**Chlorocebus sabaeus ZC3H13 Zinc finger CCCH-type containing 13**

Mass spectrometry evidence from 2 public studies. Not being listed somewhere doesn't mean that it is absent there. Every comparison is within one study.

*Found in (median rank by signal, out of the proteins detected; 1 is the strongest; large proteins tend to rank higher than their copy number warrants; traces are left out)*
- Vero E6 cells: rank 2300 of 4000 (1 study)
- Vero E6 cells (Chlorocebus sabaeus with Severe acute respiratory syndrome coronavirus 2): rank 2600 of 4300 (1 study)
- COS-7 cells: rank 4100 of 7900 (1 study)